# PF3D7_0213500 (Tetratricopeptide repeat protein, putative) in Plasmodium falciparum

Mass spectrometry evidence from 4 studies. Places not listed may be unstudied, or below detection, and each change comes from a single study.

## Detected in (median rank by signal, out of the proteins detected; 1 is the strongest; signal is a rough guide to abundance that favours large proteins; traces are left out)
cultured cells (Plasmodium falciparum with Homo sapiens) [#1400 of 2500 (1 study)]
cultured cells [#1700 of 3800 (2 studies, 990 to 2300)]
asexual blood stage (Plasmodium falciparum with Homo sapiens) [#2300 of 5900 (1 study)]
gametocytes [#2200 of 4300 (1 study)]

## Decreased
DPL deletion vs wild type, day 9 — Plasmodium falciparum IGP2 gametocytes in cultured human red blood cells — 1.7× (n=4)
DPL deletion vs wild type, day 12 — Plasmodium falciparum IGP2 gametocytes in cultured human red blood cells — 1.9× (n=4)